GPANK1 – G patch domain and ankyrin repeat-containing protein 1 in Homo sapiens

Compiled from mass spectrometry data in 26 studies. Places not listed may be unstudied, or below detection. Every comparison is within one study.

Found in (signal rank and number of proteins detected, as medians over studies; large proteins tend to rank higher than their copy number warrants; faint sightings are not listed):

- NLF cells [#630 of 3600 (1 study)]
- NBL-S cells [#830 of 3900 (1 study)]
- CD4+ T cells [#4500 of 7700 (1 study)]
- MelJuSo cells [#4300 of 6700 (1 study)]
- SEM cells [#5000 of 8100 (1 study)]
- 1321N1 cells [#6000 of 11000 (1 study)]
- LS180 cells [#6500 of 11000 (1 study)]
- Merkel cell carcinoma xenograft tumor (Homo sapiens with Mus musculus) [#7200 of 11000 (1 study)]
- MDA-MB-468 cells [#7500 of 11000 (1 study)]

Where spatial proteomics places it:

- nucleus [NCI-H1975 cells, NCI-H727 cells]
- nucleus, including speckles [HCC827 cells, MCF7 cells]
- nucleus, including nucleolus [NCI-H322 cells]

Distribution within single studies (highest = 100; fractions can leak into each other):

- autonomic ganglia cancer cell lines 100, haematopoietic and lymphoid cancer cell lines 97, liver cancer cell lines 77, stomach cancer cell lines 75, down to pleura cancer cell lines 29

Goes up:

- EBV infection (2 days) vs uninfected — primary B cells isolated from human peripheral blood and cultured — 1.6-fold (n=3)
- hypoxia (1% O2, 1 week) vs normoxia (21% O2) — human HEK293 wild-type cells — 1.7-fold (n=3)
- MG132 vs DMSO in complete medium — human HEK293T cells — 2.2-fold (n=4)
- MG132 vs DMSO in cysteine-free medium — human HEK293T cells — 2.4-fold (n=4)
- Torin2 (24 h) vs DMSO — human HMC3 microglial cells — 1.5-fold (n=3)
- elesclomol with CuCl2 vs vehicle (DMSO) — human HT-1080 fibrosarcoma cells — 1.3-fold (n=3)
- 8 uM Bortezomib (4 h) vs untreated, proliferative cells — human IMR90 lung fibroblasts — 1.5-fold (n=4)
- 8 uM Bortezomib (4 h) vs untreated, senescent cells — human IMR90 lung fibroblasts — 1.8-fold (n=4)
- erdafitinib-resistant vs parental — human JMSU1 bladder cancer cells — 1.8-fold (n=3)
- large cell neuroendocrine carcinoma vs adenocarcinoma — early-stage non-small cell lung cancer tumours — 1.4-fold (n=10)
- 3 nM carfilzomib (16 h) vs DMSO — human OPM2 multiple myeloma cells — 1.3-fold (n=3)

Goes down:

- TGS1 knockdown vs control shRNA — human acute myeloid leukaemia cells — 1.7-fold (n=3)
- polychromatophilic stage vs late basophilic stage — FACS-sorted erythroid cells from in vitro differentiation of human CD34+ hematopoietic stem and progenitor cells — 6-fold (n=4)
- DMAG-17 (3 days) vs untreated — proliferative early-passage human IMR90 lung fibroblasts — quantified only in untreated (n=3)
- serum starvation (0.01% FBS, 1 day) vs complete medium — proliferative early-passage human IMR90 lung fibroblasts — quantified only in untreated (n=3)
- day 1 vs day 0 of neuronal differentiation — H9 human embryonic stem cells differentiating into induced neurons by NGN2 induction — 1.3-fold (n=2)
- day 2 vs day 0 of neuronal differentiation — H9 human embryonic stem cells differentiating into induced neurons by NGN2 induction — 1.6-fold (n=2)
- day 4 vs day 0 of neuronal differentiation — H9 human embryonic stem cells differentiating into induced neurons by NGN2 induction — 1.6-fold (n=2)
- day 6 vs day 0 of neuronal differentiation — H9 human embryonic stem cells differentiating into induced neurons by NGN2 induction — 1.4-fold (n=2); this study has 2 more such comparisons
- vvDD-IL15 vaccinia virus infection vs mock — human PANC-1 pancreatic carcinoma cells — 1.3-fold (n=4)
- vvDD-IL2 vaccinia virus infection vs mock — human PANC-1 pancreatic carcinoma cells — 1.6-fold (n=4)
- PRLX-93936 (500 nM, 10 h) vs DMSO — human PANC-1 pancreatic cancer cells — 2.2-fold (n=3)
- differentiation for 10 days vs undifferentiated, wild type — human SH-SY5Y neuroblastoma cells — 1.6-fold (n=3)
- DOT1L inhibitor plus EZH2 inhibitor vs DMSO — human SU-DHL-6 diffuse large B cell lymphoma cells — 1.5-fold (n=4)

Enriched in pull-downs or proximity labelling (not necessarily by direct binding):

- TurboID-TRIM52 pull-down vs TurboID-EGFP pull-down, both with epoxomicin — streptavidin pull-downs of biotinylated proteins from human RKO cells expressing TurboID-TRIM52 vs streptavidin pull-downs of biotinylated proteins from human RKO cells expressing TurboID-EGFP — 3-fold (n=3)